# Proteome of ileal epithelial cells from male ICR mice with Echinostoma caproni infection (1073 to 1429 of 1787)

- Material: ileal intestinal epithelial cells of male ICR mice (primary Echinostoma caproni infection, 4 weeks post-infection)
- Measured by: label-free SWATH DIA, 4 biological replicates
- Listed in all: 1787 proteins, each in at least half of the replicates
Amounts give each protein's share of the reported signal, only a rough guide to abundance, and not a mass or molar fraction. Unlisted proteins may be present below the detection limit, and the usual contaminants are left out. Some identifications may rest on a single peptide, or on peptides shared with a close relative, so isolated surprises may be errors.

gene name	protein id	name	share (ppm)
Tpm1	P58771	Tropomyosin alpha-1 chain	66
Dnajb11	Q99KV1	DnaJ homolog subfamily B member 11	66
Cpt1a	P97742	Carnitine O-palmitoyltransferase 1, liver isoform	65
Rdh11	Q9QYF1	Retinol dehydrogenase 11	65
Hmgcs1	Q8JZK9	Hydroxymethylglutaryl-CoA synthase, cytoplasmic	65
Ap2a2	P17427	AP-2 complex subunit alpha-2	65
Cbx3	P23198	Chromobox protein homolog 3	65
Lsm3	P62311	U6 snRNA-associated Sm-like protein LSm3	65
Mat2a	Q3THS6	S-adenosylmethionine synthase isoform type-2	65
Ppp2ca	P63330	Serine/threonine-protein phosphatase 2A catalytic subunit alpha isoform	65
Nipsnap1	O55125	Protein NipSnap homolog 1	64
Ppm1a	P49443	Protein phosphatase 1A	64
Septin11	Q8C1B7	Septin-11	64
Rhog	P84096	Rho-related GTP-binding protein RhoG	64
Eif2a	Q8BJW6	Eukaryotic translation initiation factor 2A	63
Ak1	Q9R0Y5	Adenylate kinase isoenzyme 1	63
Phpt1	Q9DAK9	14 kDa phosphohistidine phosphatase	63
Casp7	P97864	Caspase-7	63
Lgals9	O08573	Galectin-9	63
Npm1	Q61937	Nucleophosmin	63
Rpl27a	P14115	Large ribosomal subunit protein uL15	63
Rps24	P62849	Small ribosomal subunit protein eS24	62
Rala	P63321	Ras-related protein Ral-A	62
Mix23	Q8R3Q6	Protein MIX23	62
Pgm3	Q9CYR6	Phosphoacetylglucosamine mutase	62
Ptbp3	Q8BHD7	Polypyrimidine tract-binding protein 3	62
Arl6ip1	Q9JKW0	ADP-ribosylation factor-like protein 6-interacting protein 1	62
Ndufs3	Q9DCT2	NADH dehydrogenase [ubiquinone] iron-sulfur protein 3, mitochondrial	62
Ndufa5	Q9CPP6	NADH dehydrogenase [ubiquinone] 1 alpha subcomplex subunit 5	61
Igkv12-41	P01635	Immunoglobulin kappa chain variable 12-41	61
Tmem167a	Q9CR64	Protein kish-A	61
Pon3	Q62087	Serum paraoxonase/lactonase 3	61
Cisd2	Q9CQB5	CDGSH iron-sulfur domain-containing protein 2	61
Ugt1a7	Q6ZQM8	UDP-glucuronosyltransferase 1A7	61
Zbtb8os	Q505B7	Protein archease	61
Plpbp	Q9Z2Y8	Pyridoxal phosphate homeostasis protein	61
Ppt1	O88531	Palmitoyl-protein thioesterase 1	61
Chp1	P61022	Calcineurin B homologous protein 1	60
Tjp2	Q9Z0U1	Tight junction protein 2	60
Ap2a1	P17426	AP-2 complex subunit alpha-1	60
Tmed10	Q9D1D4	Transmembrane emp24 domain-containing protein 10	60
Dhx15	O35286	ATP-dependent RNA helicase DHX15	60
Arrb1	Q8BWG8	Beta-arrestin-1	60
Cdc37	Q61081	Hsp90 co-chaperone Cdc37	59
Aimp2	Q8R010	Aminoacyl tRNA synthase complex-interacting multifunctional protein 2	59
Sf3a1	Q8K4Z5	Splicing factor 3A subunit 1	59
Tmx1	Q8VBT0	Thioredoxin-related transmembrane protein 1	59
Pcca	Q91ZA3	Propionyl-CoA carboxylase alpha chain, mitochondrial	59
Arpc5l	Q9D898	Actin-related protein 2/3 complex subunit 5-like protein	58
Lypla1	P97823	Acyl-protein thioesterase 1	58
Slc16a1	P53986	Monocarboxylate transporter 1	58
Eef1d	P57776	Elongation factor 1-delta	57
Glg1	Q61543	Golgi apparatus protein 1	57
Arl6ip5	Q8R5J9	PRA1 family protein 3	57
G3bp1	P97855	Ras GTPase-activating protein-binding protein 1	57
Gstm3	P19639	Glutathione S-transferase Mu 3	57
Npc2	Q9Z0J0	NPC intracellular cholesterol transporter 2	57
Ncf1	Q09014	Neutrophil cytosol factor 1	57
Calml4	Q91WQ9	Calmodulin-like protein 4	57
Nono	Q99K48	Non-POU domain-containing octamer-binding protein	57
Myg1	Q9JK81	MYG1 exonuclease	56
Pafah1b3	Q61205	Platelet-activating factor acetylhydrolase IB subunit alpha1	56
Stt3a	P46978	Dolichyl-diphosphooligosaccharide--protein glycosyltransferase subunit STT3A	56
Ddx17	Q501J6	Probable ATP-dependent RNA helicase DDX17	56
Nsdhl	Q9R1J0	Sterol-4-alpha-carboxylate 3-dehydrogenase, decarboxylating	56
Acss1	Q99NB1	Acetyl-coenzyme A synthetase 2-like, mitochondrial	56
Erlin2	Q8BFZ9	Erlin-2	56
Mtch2	Q791V5	Mitochondrial carrier homolog 2	56
Atl3	Q91YH5	Atlastin-3	55
Gcn1	E9PVA8	Stalled ribosome sensor GCN1	55
Psat1	Q99K85	Phosphoserine aminotransferase	55
Col18a1	P39061	Collagen alpha-1(XVIII) chain	55
Ighv1-72	P06328	Ig heavy chain V region 1-72	55
Hdgf	P51859	Hepatoma-derived growth factor	55
Myo7b	Q99MZ6	Unconventional myosin-VIIb	55
Cyp51a1	Q8K0C4	Lanosterol 14-alpha demethylase	55
Dhfr	P00375	Dihydrofolate reductase	54
P06330	P06330	Ig heavy chain V region AC38 205.12	54
Gclm	O09172	Glutamate--cysteine ligase regulatory subunit	54
Acp1	Q9D358	Low molecular weight phosphotyrosine protein phosphatase	54
Nomo1	Q6GQT9	BOS complex subunit NOMO1	54
Atp6v1c1	Q9Z1G3	V-type proton ATPase subunit C 1	54
Cnn1	Q08091	Calponin-1	54
Ube2k	P61087	Ubiquitin-conjugating enzyme E2 K	54
Ndufa4	Q62425	Cytochrome c oxidase subunit NDUFA4	54
Tial1	P70318	Nucleolysin TIAR	54
Tmem14c	Q9CQN6	Transmembrane protein 14C	54
Mccc2	Q3ULD5	Methylcrotonoyl-CoA carboxylase beta chain, mitochondrial	54
Gnai3	Q9DC51	Guanine nucleotide-binding protein G(i) subunit alpha-3	53
Glrx3	Q9CQM9	Glutaredoxin-3	53
Sec24a	Q3U2P1	Protein transport protein Sec24A	53
Ptges2	Q8BWM0	Prostaglandin E synthase 2	53
Cryl1	Q99KP3	Lambda-crystallin homolog	53
Gstt2	Q61133	Glutathione S-transferase theta-2	53
Ndufa12	Q7TMF3	NADH dehydrogenase [ubiquinone] 1 alpha subcomplex subunit 12	52
Ciapin1	Q8WTY4	Anamorsin	52
Paics	Q9DCL9	Bifunctional phosphoribosylaminoimidazole carboxylase/phosphoribosylaminoimidazole succinocarboxamide synthetase	51
Lman1	Q9D0F3	Protein ERGIC-53	51
Csnk2a1	Q60737	Casein kinase II subunit alpha	51
Atp5mg	Q9CPQ8	ATP synthase F(0) complex subunit g, mitochondrial	51
Nudt16	Q6P3D0	U8 snoRNA-decapping enzyme	51
Adam10	O35598	Disintegrin and metalloproteinase domain-containing protein 10	51
Coro7	Q9D2V7	Coronin-7	51
Hk1	P17710	Hexokinase-1	51
S100a6	P14069	Protein S100-A6	51
Elob	P62869	Elongin-B	51
Kpna1	Q60960	Importin subunit alpha-5	50
Cisd1	Q91WS0	CDGSH iron-sulfur domain-containing protein 1	50
Thy1	P01831	Thy-1 membrane glycoprotein	50
Pdia2	D3Z6P0	Protein disulfide-isomerase A2	50
Ifitm3	Q9CQW9	Interferon-induced transmembrane protein 3	50
Ndufa9	Q9DC69	NADH dehydrogenase [ubiquinone] 1 alpha subcomplex subunit 9, mitochondrial	50
Rock2	P70336	Rho-associated protein kinase 2	50
Prxl2b	Q9DB60	Prostamide/prostaglandin F synthase	50
Nit2	Q9JHW2	Omega-amidase NIT2	49
Cda	P56389	Cytidine deaminase	49
Isoc2a	P85094	Isochorismatase domain-containing protein 2A	49
Gorasp2	Q99JX3	Golgi reassembly-stacking protein 2	49
Slmap	Q3URD3	Sarcolemmal membrane-associated protein	49
Pccb	Q99MN9	Propionyl-CoA carboxylase beta chain, mitochondrial	49
Vbp1	P61759	Prefoldin subunit 3	49
Rab8a	P55258	Ras-related protein Rab-8A	48
Nln	Q91YP2	Neurolysin, mitochondrial	48
Ttc38	A3KMP2	Tetratricopeptide repeat protein 38	48
Gclc	P97494	Glutamate--cysteine ligase catalytic subunit	48
Fkbp2	P45878	Peptidyl-prolyl cis-trans isomerase FKBP2	47
Stat1	P42225	Signal transducer and activator of transcription 1	47
Ppp1cc	P63087	Serine/threonine-protein phosphatase PP1-gamma catalytic subunit	47
Gnpnat1	Q9JK38	Glucosamine 6-phosphate N-acetyltransferase	47
Bcl2l15	Q08ED0	Bcl-2-like protein 15	47
Abcd3	P55096	ATP-binding cassette sub-family D member 3	47
Ndufa8	Q9DCJ5	NADH dehydrogenase [ubiquinone] 1 alpha subcomplex subunit 8	47
Ebp	P70245	3-beta-hydroxysteroid-Delta(8),Delta(7)-isomerase	47
Man2a1	P27046	Alpha-mannosidase 2	47
Pdlim7	Q3TJD7	PDZ and LIM domain protein 7	46
Raver1	Q9CW46	Ribonucleoprotein PTB-binding 1	46
Dbt	P53395	Lipoamide acyltransferase component of branched-chain alpha-keto acid dehydrogenase complex, mitochondrial	46
Gusb	P12265	Beta-glucuronidase	46
Ptma	P26350	Prothymosin alpha	46
Fbln1	Q08879	Fibulin-1	46
Mydgf	Q9CPT4	Myeloid-derived growth factor	46
Rangap1	P46061	Ran GTPase-activating protein 1	45
Nup93	Q8BJ71	Nuclear pore complex protein Nup93	45
Mup1	P11588	Major urinary protein 1	45
Man2b1	O09159	Lysosomal alpha-mannosidase	45
Cdc5l	Q6A068	Cell division cycle 5-like protein	45
Cgn	P59242	Cingulin	45
Anp32e	P97822	Acidic leucine-rich nuclear phosphoprotein 32 family member E	45
Rbmxl1	Q91VM5	RNA binding motif protein, X-linked-like-1	44
Rps29	P62274	Small ribosomal subunit protein uS14	44
Uqcrb	Q9D855	Cytochrome b-c1 complex subunit 7	44
Src	P05480	Proto-oncogene tyrosine-protein kinase Src	44
Septin2	P42208	Septin-2	44
Sgpl1	Q8R0X7	Sphingosine-1-phosphate lyase 1	44
Tpr	F6ZDS4	Nucleoprotein TPR	43
Pdia5	Q921X9	Protein disulfide-isomerase A5	43
Npc1l1	Q6T3U4	NPC1-like intracellular cholesterol transporter 1	43
Rhoc	Q62159	Rho-related GTP-binding protein RhoC	43
Ddx1	Q91VR5	ATP-dependent RNA helicase DDX1	43
Mcptl	Q00356	Mast cell protease-like protein	42
Ddx6	P54823	Probable ATP-dependent RNA helicase DDX6	42
Pdcd10	Q8VE70	Programmed cell death protein 10	42
Ggt5	Q9Z2A9	Glutathione hydrolase 5 proenzyme	42
Tbcd	Q8BYA0	Tubulin-specific chaperone D	42
Bax	Q07813	Apoptosis regulator BAX	42
Slc25a10	Q9QZD8	Mitochondrial dicarboxylate carrier	42
Plbd1	Q8VCI0	Phospholipase B-like 1	42
Gnpda1	O88958	Glucosamine-6-phosphate deaminase 1	42
Mtco1	P00397	Cytochrome c oxidase subunit 1	42
Mrps34	Q9JIK9	Small ribosomal subunit protein mS34	42
Snu13	Q9D0T1	NHP2-like protein 1	42
Slc25a1	Q8JZU2	Tricarboxylate transport protein, mitochondrial	42
Mtpn	P62774	Myotrophin	41
Acad9	Q8JZN5	Complex I assembly factor ACAD9, mitochondrial	41
Trim28	Q62318	Transcription intermediary factor 1-beta	41
Pdcd4	Q61823	Programmed cell death protein 4	41
Apoh	Q01339	Beta-2-glycoprotein 1	41
Cd82	P40237	CD82 antigen	41
Ca1	P13634	Carbonic anhydrase 1	41
Nsf	P46460	Vesicle-fusing ATPase	41
Mob1a	Q921Y0	MOB kinase activator 1A	41
Xpo5	Q924C1	Exportin-5	41
Nae1	Q8VBW6	NEDD8-activating enzyme E1 regulatory subunit	41
Isoc1	Q91V64	Isochorismatase domain-containing protein 1	40
Nme1	P15532	Nucleoside diphosphate kinase A	40
Rbm47	Q91WT8	RNA-binding protein 47	40
Csk	P41241	Tyrosine-protein kinase CSK	40
Dera	Q91YP3	Deoxyribose-phosphate aldolase	40
Ppa2	Q91VM9	Inorganic pyrophosphatase 2, mitochondrial	40
Rplp1	P47955	Large ribosomal subunit protein P1	40
F11r	O88792	Junctional adhesion molecule A	40
Ociad2	Q9D8W7	OCIA domain-containing protein 2	39
Cox5b	P19536	Cytochrome c oxidase subunit 5B, mitochondrial	39
Fscn1	Q61553	Fascin	39
Rps27a	P62983	Ubiquitin-ribosomal protein eS31 fusion protein	39
Tpmt	O55060	Thiopurine S-methyltransferase	39
Psme3	P61290	Proteasome activator complex subunit 3	39
Ddah2	Q99LD8	Putative hydrolase DDAH2	39
Cpox	P36552	Oxygen-dependent coproporphyrinogen-III oxidase, mitochondrial	39
Tcea1	P10711	Transcription elongation factor A protein 1	39
Ear3	O35290	Eosinophil cationic-type ribonuclease 3	39
Mpp1	P70290	55 kDa erythrocyte membrane protein	39
Surf4	Q64310	Surfeit locus protein 4	39
Gltp	Q9JL62	Glycolipid transfer protein	39
Esyt2	Q3TZZ7	Extended synaptotagmin-2	39
H6pd	Q8CFX1	GDH/6PGL endoplasmic bifunctional protein	39
Papss2	O88428	Bifunctional 3'-phosphoadenosine 5'-phosphosulfate synthase 2	39
Dusp3	Q9D7X3	Dual specificity protein phosphatase 3	39
Actr1a	P61164	Alpha-centractin	39
Ndufb4	Q9CQC7	NADH dehydrogenase [ubiquinone] 1 beta subcomplex subunit 4	38
Cad	B2RQC6	Multifunctional protein CAD	38
Timm50	Q9D880	Mitochondrial import inner membrane translocase subunit TIM50	38
Gstt3	Q99L20	Glutathione S-transferase theta-3	38
Galk1	Q9R0N0	Galactokinase	38
Ncstn	P57716	Nicastrin	38
Snrpf	P62307	Small nuclear ribonucleoprotein F	38
Cap2	Q9CYT6	Adenylyl cyclase-associated protein 2	38
Twf2	Q9Z0P5	Twinfilin-2	38
Ap1s1	P61967	AP-1 complex subunit sigma-1A	37
L1cam	P11627	Neural cell adhesion molecule L1	37
Ppp5c	Q60676	Serine/threonine-protein phosphatase 5	37
Sart3	Q9JLI8	Spliceosome associated factor 3, U4/U6 recycling protein	37
Mogs	Q80UM7	Mannosyl-oligosaccharide glucosidase	37
Arl1	P61211	ADP-ribosylation factor-like protein 1	37
Rbm39	Q8VH51	RNA-binding protein 39	37
Atp6v0d1	P51863	V-type proton ATPase subunit d 1	37
Gsta3	P30115	Glutathione S-transferase A3	37
P01636	P01636	Ig kappa chain V-V region MOPC 149	37
Gnb2	P62880	Guanine nucleotide-binding protein G(I)/G(S)/G(T) subunit beta-2	36
Mogat2	Q80W94	2-acylglycerol O-acyltransferase 2	36
Hcfc1	Q61191	Host cell factor 1	36
Vps4b	P46467	Vacuolar protein sorting-associated protein 4B	36
Stx12	Q9ER00	Syntaxin-12	35
Fcsk	Q7TMC8	L-fucose kinase	35
Uqcrfs1	Q9CR68	Cytochrome b-c1 complex subunit Rieske, mitochondrial	35
Rrm1	P07742	Ribonucleoside-diphosphate reductase large subunit	35
Nudt21	Q9CQF3	Cleavage and polyadenylation specificity factor subunit 5	35
Gnao1	P18872	Guanine nucleotide-binding protein G(o) subunit alpha	35
Tubb6	Q922F4	Tubulin beta-6 chain	35
U2af1	Q9D883	Splicing factor U2AF 35 kDa subunit	34
Msra	Q9D6Y7	Mitochondrial peptide methionine sulfoxide reductase	34
Arfip1	G5E8V9	Arfaptin-1	34
Rab35	Q6PHN9	Ras-related protein Rab-35	34
Ckap4	Q8BMK4	Cytoskeleton-associated protein 4	34
Nipsnap3b	Q9CQE1	Protein NipSnap homolog 3B	34
Vps29	Q9QZ88	Vacuolar protein sorting-associated protein 29	34
Tnc	Q80YX1	Tenascin	34
Mical1	Q8VDP3	[F-actin]-monooxygenase MICAL1	34
Lmod1	Q8BVA4	Leiomodin-1	34
Rbm14	Q8C2Q3	RNA-binding protein 14	33
Actc1	P68033	Actin, alpha cardiac muscle 1	33
Lsm7	Q9CQQ8	U6 snRNA-associated Sm-like protein LSm7	33
Eppk1	Q8R0W0	Epiplakin	33
Cnot9	Q9JKY0	CCR4-NOT transcription complex subunit 9	33
Eps8l2	Q99K30	Epidermal growth factor receptor kinase substrate 8-like protein 2	33
Mtrex	Q9CZU3	Exosome RNA helicase MTR4	33
Ccl6	P27784	C-C motif chemokine 6	32
Cd44	P15379	CD44 antigen	32
Fmo5	P97872	Flavin-containing monooxygenase 5	32
Sf3b6	P59708	Splicing factor 3B subunit 6	32
Ppm1b	P36993	Protein phosphatase 1B	32
Ptgfrn	Q9WV91	Prostaglandin F2 receptor negative regulator	32
Ap1b1	O35643	AP-1 complex subunit beta-1	32
Ruvbl1	P60122	RuvB-like 1	32
Nudcd2	Q9CQ48	NudC domain-containing protein 2	32
Gpr107	Q8BUV8	Protein GPR107	32
Dmbt1	Q60997	Scavenger receptor cysteine-rich domain-containing protein DMBT1	32
Atp5mj	P56379	ATP synthase F(0) complex subunit j, mitochondrial	32
Cd34	Q64314	Hematopoietic progenitor cell antigen CD34	32
Ncam1	P13595	Neural cell adhesion molecule 1	31
Cnp	P16330	2',3'-cyclic-nucleotide 3'-phosphodiesterase	31
Ndufv1	Q91YT0	NADH dehydrogenase [ubiquinone] flavoprotein 1, mitochondrial	31
Ptgr3	Q8BGC4	Prostaglandin reductase-3	31
Aldh1a2	Q62148	Retinal dehydrogenase 2	31
Jchain	P01592	Immunoglobulin J chain	31
Ddx39b	Q9Z1N5	Spliceosome RNA helicase Ddx39b	31
Rnf213	E9Q555	E3 ubiquitin-protein ligase RNF213	31
Hdhd3	Q9CYW4	Haloacid dehalogenase-like hydrolase domain-containing protein 3	31
Ephx2	P34914	Bifunctional epoxide hydrolase 2	31
Eml4	Q3UMY5	Echinoderm microtubule-associated protein-like 4	31
Reg4	Q9D8G5	Regenerating islet-derived protein 4	31
Npl	Q9DCJ9	N-acetylneuraminate lyase	31
Hm13	Q9D8V0	Signal peptide peptidase	31
Acad8	Q9D7B6	Isobutyryl-CoA dehydrogenase, mitochondrial	31
Mrpl22	Q8BU88	Large ribosomal subunit protein uL22m	31
Pmpcb	Q9CXT8	Mitochondrial-processing peptidase subunit beta	31
Hspb6	Q5EBG6	Heat shock protein beta-6	30
Irgm1	Q60766	Immunity-related GTPase family M protein 1	30
C1qbp	O35658	Complement component 1 Q subcomponent-binding protein, mitochondrial	30
Rmdn1	Q9DCV4	Regulator of microtubule dynamics protein 1	30
Rab27a	Q9ERI2	Ras-related protein Rab-27A	30
Cacybp	Q9CXW3	Calcyclin-binding protein	30
Nap1l1	P28656	Nucleosome assembly protein 1-like 1	30
Mrpl19	Q9D338	Large ribosomal subunit protein bL19m	30
Mrpl39	Q9JKF7	Large ribosomal subunit protein mL39	30
Cept1	Q8BGS7	Choline/ethanolaminephosphotransferase 1	30
Sar1a	P36536	Small COPII coat GTPase SAR1A	29
Tbcb	Q9D1E6	Tubulin-folding cofactor B	29
Fam162a	Q9D6U8	Protein FAM162A	29
Gpd1l	Q3ULJ0	Glycerol-3-phosphate dehydrogenase 1-like protein	29
Mars1	Q68FL6	Methionine--tRNA ligase, cytoplasmic	29
Eci2	Q9WUR2	Enoyl-CoA delta isomerase 2	29
Mrpl21	Q9D1N9	Large ribosomal subunit protein bL21m	29
Vps26a	P40336	Vacuolar protein sorting-associated protein 26A	29
Hnrnpll	Q921F4	Heterogeneous nuclear ribonucleoprotein L-like	29
Srsf7	Q8BL97	Serine/arginine-rich splicing factor 7	29
Rras2	P62071	Ras-related protein R-Ras2	29
Spcs1	Q9D958	Signal peptidase complex subunit 1	29
Usp7	Q6A4J8	Ubiquitin carboxyl-terminal hydrolase 7	29
Ube2v1	Q9CZY3	Ubiquitin-conjugating enzyme E2 variant 1	28
Ppp6c	Q9CQR6	Serine/threonine-protein phosphatase 6 catalytic subunit	28
Rpl38	Q9JJI8	Large ribosomal subunit protein eL38	28
Mat2b	Q99LB6	Methionine adenosyltransferase 2 subunit beta	28
Clic5	Q8BXK9	Chloride intracellular channel protein 5	28
Sec14l2	Q99J08	SEC14-like protein 2	28
Cel	Q64285	Bile salt-activated lipase	28
Dsc2	P55292	Desmocollin-2	28
Ctss	O70370	Cathepsin S	28
Cpped1	Q8BFS6	Serine/threonine-protein phosphatase CPPED1	28
Otub1	Q7TQI3	Ubiquitin thioesterase OTUB1	28
Hsd11b1	P50172	11-beta-hydroxysteroid dehydrogenase 1	28
Aldh7a1	Q9DBF1	Alpha-aminoadipic semialdehyde dehydrogenase	28
Itih2	Q61703	Inter-alpha-trypsin inhibitor heavy chain H2	27
Lamtor3	O88653	Ragulator complex protein LAMTOR3	27
Rbbp7	Q60973	Histone-binding protein RBBP7	27
Ap1g2	O88512	AP-1 complex subunit gamma-like 2	27
Stard10	Q9JMD3	START domain-containing protein 10	27
Crat	P47934	Carnitine O-acetyltransferase	27
Rab6a	P35279	Ras-related protein Rab-6A	27
B4galt5	Q9JMK0	Beta-1,4-galactosyltransferase 5	27
Trim31	Q8R0K2	E3 ubiquitin-protein ligase TRIM31	27
Slc44a1	Q6X893	Choline transporter-like protein 1	27
Eif3m	Q99JX4	Eukaryotic translation initiation factor 3 subunit M	27
Snx5	Q9D8U8	Sorting nexin-5	27
P01680	P01680	Ig kappa chain V-IV region S107B	27
Heph	Q9Z0Z4	Hephaestin	27
Mme	Q61391	Neprilysin	27
Osbp	Q3B7Z2	Oxysterol-binding protein 1	26
Mapk13	Q9Z1B7	Mitogen-activated protein kinase 13	26
Metap2	O08663	Methionine aminopeptidase 2	26
Sult1d1	Q3UZZ6	Sulfotransferase 1 family member D1	26
Sf3a2	Q62203	Splicing factor 3A subunit 2	26
Ighg2b	P01867	Immunoglobulin heavy constant gamma 2B	26
Cox7a2	P48771	Cytochrome c oxidase subunit 7A2, mitochondrial	26
Reg3g	O09049	Regenerating islet-derived protein 3-gamma	26
Adpgk	Q8VDL4	ADP-dependent glucokinase	26
Ufm1	P61961	Ubiquitin-fold modifier 1	26
Mrps23	Q8VE22	Small ribosomal subunit protein mS23	25
Aimp1	P31230	Aminoacyl tRNA synthase complex-interacting multifunctional protein 1	25
Oxsr1	Q6P9R2	Serine/threonine-protein kinase OSR1	25
Ssu72	Q9CY97	RNA polymerase II subunit A C-terminal domain phosphatase SSU72	25
Cnpy2	Q9QXT0	Protein canopy homolog 2	25
Pcyox1	Q9CQF9	Prenylcysteine oxidase 1	25
Aadac	Q99PG0	Arylacetamide deacetylase	25
Ap3b1	Q9Z1T1	AP-3 complex subunit beta-1	25
Ndufa6	Q9CQZ5	NADH dehydrogenase [ubiquinone] 1 alpha subcomplex subunit 6	25
Ncald	Q91X97	Neurocalcin-delta	25